Proteome of human Huh7 hepatoma cells 24 hours after SARS-CoV infection [1-460 of 6453]

Severe acute respiratory syndrome coronavirus (SARS-CoV), the agent of the 2002–2003 SARS outbreak, was used to infect Huh7 hepatoma cells at a multiplicity of one. Cells were harvested 24 hours after infection. Whole-cell proteins were quantified by TMTpro isobaric labelling with searches against human and viral sequences.

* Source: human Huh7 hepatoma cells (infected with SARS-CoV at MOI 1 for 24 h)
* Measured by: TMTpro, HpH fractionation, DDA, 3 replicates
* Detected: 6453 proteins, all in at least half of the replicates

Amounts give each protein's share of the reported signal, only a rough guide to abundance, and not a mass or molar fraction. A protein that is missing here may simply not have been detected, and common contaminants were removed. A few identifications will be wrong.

| Symbol | Abundance (%) |
| --- | --- |
| HSPA5 | 0.81 |
| GAPDH | 0.74 |
| H4C1 | 0.71 |
| SPTAN1 | 0.59 |
| HSPD1 | 0.56 |
| HSP90B1 | 0.53 |
| SPTBN1 | 0.51 |
| P4HB | 0.48 |
| FASN | 0.48 |
| AHNAK | 0.47 |
| PDIA4 | 0.45 |
| PDIA3 | 0.45 |
| PKM | 0.43 |
| PPIA | 0.43 |
| ENO1 | 0.4 |
| HSPA8 | 0.37 |
| KRT18 | 0.36 |
| NPM1 | 0.36 |
| EEF2 | 0.36 |
| HSPE1 | 0.35 |
| HSPA9 | 0.35 |
| CANX | 0.34 |
| NCL | 0.34 |
| HNRNPU | 0.33 |
| H3-3A | 0.33 |
| PARP1 | 0.32 |
| PRKDC | 0.3 |
| HSP90AB1 | 0.3 |
| DYNC1H1 | 0.29 |
| EEF1A1 | 0.28 |
| HYOU1 | 0.26 |
| HSP90AA1 | 0.26 |
| ALDOA | 0.25 |
| MYH9 | 0.25 |
| RRBP1 | 0.25 |
| HNRNPM | 0.25 |
| PLEC | 0.24 |
| CLTC | 0.24 |
| LMNA | 0.24 |
| HNRNPC | 0.23 |
| VCP | 0.23 |
| PPIB | 0.22 |
| LRPPRC | 0.22 |
| GANAB | 0.22 |
| ACTN4 | 0.22 |
| HNRNPK | 0.22 |
| PRDX1 | 0.21 |
| CALR | 0.21 |
| PC | 0.21 |
| CKAP4 | 0.21 |
| ATP5F1A | 0.21 |
| RPS27A | 0.2 |
| RPN1 | 0.2 |
| EIF4A1 | 0.2 |
| HMGB1 | 0.2 |
| STIP1 | 0.19 |
| TLN1 | 0.19 |
| CCT2 | 0.19 |
| FLNB | 0.19 |
| TPI1 | 0.19 |
| FLNA | 0.19 |
| ALDH18A1 | 0.18 |
| HNRNPA2B1 | 0.18 |
| CALU | 0.17 |
| LMNB1 | 0.17 |
| HSD17B4 | 0.17 |
| EPRS1 | 0.17 |
| ANXA6 | 0.16 |
| MTTP | 0.16 |
| SCP2 | 0.16 |
| ACLY | 0.16 |
| XRCC6 | 0.16 |
| EEF1G | 0.16 |
| IGF2BP1 | 0.16 |
| ATP5F1B | 0.16 |
| CCT8 | 0.16 |
| AARS1 | 0.15 |
| IDH1 | 0.15 |
| PFN1 | 0.15 |
| ANXA2 | 0.15 |
| PTMA | 0.15 |
| RPL7 | 0.15 |
| CCT5 | 0.15 |
| SFPQ | 0.15 |
| TALDO1 | 0.14 |
| KTN1 | 0.14 |
| TUFM | 0.14 |
| TPR | 0.14 |
| CCT3 | 0.14 |
| LDHA | 0.14 |
| AHCY | 0.14 |
| PRPF8 | 0.14 |
| EIF4G1 | 0.14 |
| DHX9 | 0.14 |
| XRCC5 | 0.13 |
| RPS19 | 0.13 |
| SNRNP200 | 0.13 |
| HNRNPL | 0.13 |
| RPS3 | 0.13 |
| ATP1A1 | 0.13 |
| SLC25A3 | 0.13 |
| TRIM28 | 0.13 |
| HDLBP | 0.13 |
| VDAC1 | 0.13 |
| RPL3 | 0.13 |
| MYH10 | 0.13 |
| HSPA4 | 0.13 |
| PRDX3 | 0.13 |
| GCN1 | 0.13 |
| CALD1 | 0.13 |
| CCT4 | 0.13 |
| SF3B1 | 0.13 |
| PRKCSH | 0.12 |
| HNRNPD | 0.12 |
| TKT | 0.12 |
| HNRNPA3 | 0.12 |
| RPS9 | 0.12 |
| MATR3 | 0.12 |
| IMMT | 0.12 |
| COPA | 0.12 |
| HSPA1A | 0.12 |
| MKI67 | 0.11 |
| CAND1 | 0.11 |
| GSTP1 | 0.11 |
| EIF3A | 0.11 |
| FABP1 | 0.11 |
| RPL10A | 0.11 |
| HADHA | 0.11 |
| ALDH1A1 | 0.11 |
| YWHAE | 0.11 |
| UBA1 | 0.11 |
| PDCD6IP | 0.11 |
| GPI | 0.11 |
| ACSL4 | 0.11 |
| PGK1 | 0.11 |
| SSB | 0.1 |
| SHMT2 | 0.1 |
| ERP29 | 0.1 |
| KPNB1 | 0.1 |
| MARCKS | 0.1 |
| MAP4 | 0.1 |
| PHB2 | 0.1 |
| LRPAP1 | 0.1 |
| TCP1 | 0.1 |
| RPL5 | 0.1 |
| DSP | 0.1 |
| WDR1 | 0.1 |
| GOT2 | 0.1 |
| RPS4X | 0.099 |
| SND1 | 0.099 |
| ADAR | 0.098 |
| PABPC1 | 0.097 |
| IARS1 | 0.096 |
| CCT7 | 0.096 |
| NHERF1 | 0.096 |
| DDX3X | 0.095 |
| HSPB1 | 0.095 |
| RPS3A | 0.093 |
| SERPINH1 | 0.093 |
| ETFB | 0.093 |
| TOP2A | 0.092 |
| EEA1 | 0.092 |
| DLD | 0.091 |
| CTSD | 0.091 |
| DDOST | 0.091 |
| CCT6A | 0.091 |
| FKBP4 | 0.091 |
| UGGT1 | 0.091 |
| RPS2 | 0.09 |
| CORO1C | 0.09 |
| TXNDC5 | 0.09 |
| NONO | 0.089 |
| NQO1 | 0.088 |
| MCM3 | 0.088 |
| UPF1 | 0.088 |
| VDAC2 | 0.087 |
| IDH2 | 0.086 |
| RPS13 | 0.086 |
| CS | 0.086 |
| POR | 0.086 |
| SMC1A | 0.086 |
| MYO1B | 0.086 |
| TFRC | 0.085 |
| RPL26 | 0.085 |
| SERBP1 | 0.085 |
| ACSL3 | 0.084 |
| LMNB2 | 0.084 |
| ACTN1 | 0.084 |
| PHGDH | 0.084 |
| RPS16 | 0.084 |
| GTF2I | 0.083 |
| ILF2 | 0.083 |
| NUDC | 0.083 |
| LONP1 | 0.083 |
| SMC3 | 0.083 |
| HSPH1 | 0.083 |
| RPL17 | 0.082 |
| DDB1 | 0.082 |
| MDH2 | 0.082 |
| CAP1 | 0.081 |
| AIFM1 | 0.081 |
| VIL1 | 0.081 |
| YARS1 | 0.081 |
| GOLGB1 | 0.081 |
| PTBP1 | 0.081 |
| SF3B3 | 0.081 |
| PSMD2 | 0.08 |
| PTMS | 0.08 |
| PDIA6 | 0.08 |
| SF3B2 | 0.08 |
| MCM4 | 0.08 |
| SEPTIN9 | 0.079 |
| RANBP2 | 0.079 |
| VARS1 | 0.079 |
| MCM6 | 0.079 |
| CALM1 | 0.079 |
| KHSRP | 0.078 |
| TPM3 | 0.078 |
| RALY | 0.078 |
| UCHL1 | 0.078 |
| CKB | 0.077 |
| QARS1 | 0.077 |
| ACO2 | 0.077 |
| EFTUD2 | 0.077 |
| PGAM1 | 0.077 |
| HSD17B11 | 0.076 |
| GOLGA4 | 0.076 |
| DHX15 | 0.076 |
| CACYBP | 0.076 |
| KARS1 | 0.076 |
| PSMD11 | 0.075 |
| ANXA5 | 0.075 |
| RPS10 | 0.075 |
| CSE1L | 0.074 |
| IARS2 | 0.074 |
| BCAP31 | 0.074 |
| ILF3 | 0.074 |
| ECHS1 | 0.074 |
| RPS6KA3 | 0.074 |
| UGDH | 0.073 |
| NASP | 0.073 |
| LRRC59 | 0.072 |
| PRDX4 | 0.072 |
| FH | 0.072 |
| TJP2 | 0.072 |
| SRSF1 | 0.071 |
| HDGF | 0.071 |
| RPS11 | 0.071 |
| DDX5 | 0.071 |
| EEF1B2 | 0.071 |
| TOP2B | 0.071 |
| RBM14 | 0.071 |
| EIF4A3 | 0.071 |
| LGALS3 | 0.07 |
| ALDH2 | 0.07 |
| GPC3 | 0.07 |
| HNRNPA1 | 0.07 |
| PA2G4 | 0.07 |
| RPS23 | 0.07 |
| MCM2 | 0.07 |
| RPL13A | 0.07 |
| TPT1 | 0.07 |
| COPB1 | 0.07 |
| CTTN | 0.069 |
| COPB2 | 0.069 |
| PABPC4 | 0.069 |
| RPLP2 | 0.069 |
| UTRN | 0.069 |
| ADH5 | 0.069 |
| PAICS | 0.069 |
| CKAP5 | 0.069 |
| HSD17B12 | 0.069 |
| SF3A1 | 0.068 |
| AFG3L2 | 0.068 |
| TOP1 | 0.068 |
| RPL28 | 0.068 |
| COL2A1 | 0.068 |
| HADHB | 0.068 |
| MCM5 | 0.068 |
| ATP2A2 | 0.068 |
| EIF3B | 0.068 |
| IQGAP1 | 0.068 |
| PSAT1 | 0.067 |
| SEC31A | 0.067 |
| LAP3 | 0.067 |
| PCNA | 0.067 |
| DBN1 | 0.067 |
| VCL | 0.067 |
| PLIN2 | 0.067 |
| RPS7 | 0.067 |
| RAB7A | 0.066 |
| RPL8 | 0.066 |
| SOD2 | 0.066 |
| ATIC | 0.066 |
| RPLP0 | 0.066 |
| VAPA | 0.066 |
| IQGAP2 | 0.065 |
| LARS1 | 0.065 |
| NOLC1 | 0.065 |
| RAN | 0.065 |
| GLUD1 | 0.065 |
| PSMA1 | 0.065 |
| P4HA1 | 0.064 |
| SET | 0.064 |
| MDH1 | 0.064 |
| YWHAZ | 0.064 |
| EIF4B | 0.064 |
| ACADSB | 0.064 |
| CSDE1 | 0.064 |
| HINT1 | 0.064 |
| RACK1 | 0.064 |
| PSMD1 | 0.063 |
| FUBP1 | 0.063 |
| CAT | 0.063 |
| FN1 | 0.062 |
| ETFA | 0.062 |
| DHX30 | 0.062 |
| VDAC3 | 0.062 |
| EIF3C | 0.062 |
| ST13 | 0.062 |
| PHB1 | 0.061 |
| CFL1 | 0.061 |
| MARS1 | 0.061 |
| MCM7 | 0.061 |
| PGD | 0.061 |
| ALDH6A1 | 0.061 |
| RDX | 0.06 |
| EPB41L2 | 0.06 |
| TMPO | 0.06 |
| NPEPPS | 0.06 |
| TRAP1 | 0.06 |
| HNRNPUL2 | 0.06 |
| MTHFD1 | 0.06 |
| ANXA4 | 0.059 |
| RUVBL2 | 0.059 |
| SLC3A2 | 0.059 |
| EIF3L | 0.059 |
| CGN | 0.059 |
| CCAR2 | 0.058 |
| LETM1 | 0.058 |
| DDX21 | 0.058 |
| ARCN1 | 0.058 |
| BCLAF1 | 0.058 |
| SEPTIN2 | 0.058 |
| RPL30 | 0.058 |
| CYCS | 0.058 |
| FUS | 0.057 |
| PSMC3 | 0.057 |
| PGM1 | 0.057 |
| ACIN1 | 0.057 |
| RPL15 | 0.057 |
| DARS1 | 0.057 |
| CHD4 | 0.057 |
| NNT | 0.057 |
| DPP3 | 0.057 |
| AGR2 | 0.056 |
| MYO18A | 0.056 |
| RARS1 | 0.056 |
| PRMT1 | 0.056 |
| TOMM70 | 0.056 |
| RPL6 | 0.056 |
| GSTO1 | 0.056 |
| PPA1 | 0.056 |
| RPS17 | 0.056 |
| PLS3 | 0.055 |
| IMPDH2 | 0.055 |
| SCFD1 | 0.055 |
| USO1 | 0.055 |
| ARHGAP5 | 0.055 |
| CPD | 0.055 |
| LAMB1 | 0.055 |
| HMGB2 | 0.055 |
| UQCRC2 | 0.055 |
| SUPT6H | 0.055 |
| MOV10 | 0.054 |
| SMC2 | 0.054 |
| XPO1 | 0.054 |
| RPL13 | 0.054 |
| ITGB1 | 0.054 |
| ACACA | 0.054 |
| GARS1 | 0.053 |
| BSG | 0.053 |
| PARK7 | 0.053 |
| NUMA1 | 0.053 |
| SYNCRIP | 0.053 |
| ALDH4A1 | 0.053 |
| LRP1 | 0.053 |
| GOT1 | 0.053 |
| HNRNPA0 | 0.053 |
| SAE1 | 0.053 |
| CTNNB1 | 0.053 |
| ALDH7A1 | 0.053 |
| SLC25A13 | 0.052 |
| RPSA | 0.052 |
| KHDRBS1 | 0.052 |
| PRPF19 | 0.052 |
| ATXN2L | 0.052 |
| MAGOH | 0.052 |
| NSFL1C | 0.052 |
| PRPF6 | 0.052 |
| NUP93 | 0.052 |
| DHCR24 | 0.052 |
| RPS18 | 0.052 |
| RPS25 | 0.052 |
| DIAPH1 | 0.051 |
| DDX17 | 0.051 |
| SRSF3 | 0.051 |
| PACSIN2 | 0.051 |
| SUPT16H | 0.051 |
| PSMC4 | 0.051 |
| ESYT1 | 0.051 |
| APOE | 0.051 |
| TCOF1 | 0.051 |
| NUP205 | 0.051 |
| GDI2 | 0.051 |
| LMO7 | 0.051 |
| FADS2 | 0.05 |
| SMCHD1 | 0.05 |
| PUF60 | 0.05 |
| KIF5B | 0.05 |
| ECH1 | 0.05 |
| HMGCS1 | 0.05 |
| PSMA3 | 0.05 |
| ACAT1 | 0.05 |
| PEBP1 | 0.049 |
| COPG1 | 0.049 |
| HUWE1 | 0.049 |
| NIPSNAP1 | 0.049 |
| OAT | 0.049 |
| RPN2 | 0.049 |
| STMN1 | 0.049 |
| NSF | 0.049 |
| PDHA1 | 0.049 |
| SARNP | 0.049 |
| ATL3 | 0.049 |
| TJP1 | 0.049 |
| SACM1L | 0.049 |
| RAB11B | 0.049 |
| XRN2 | 0.048 |
| IDE | 0.048 |
| DNAJA1 | 0.048 |
| SDHA | 0.048 |
| SRP14 | 0.048 |
| HCFC1 | 0.048 |
| MACF1 | 0.048 |
| THRAP3 | 0.047 |
| RPL7A | 0.047 |
| STRAP | 0.047 |
| H2AC20 | 0.047 |
| GRPEL1 | 0.047 |
| CUL2 | 0.047 |
| AGPS | 0.047 |
| ASL | 0.047 |
| RAB1B | 0.047 |
| TPP2 | 0.047 |
| ATP5PO | 0.047 |
| PRDX6 | 0.047 |
| CTNND1 | 0.047 |
| LARP1 | 0.047 |
| RPL23A | 0.046 |

The most abundant proteins are ER chaperones, glycolytic enzymes, histones and cytoskeletal proteins, much as in uninfected cells. SARS-CoV is less cytopathic than MERS-CoV in this line, and viral proteins do not reach the highest abundance ranks at this time point.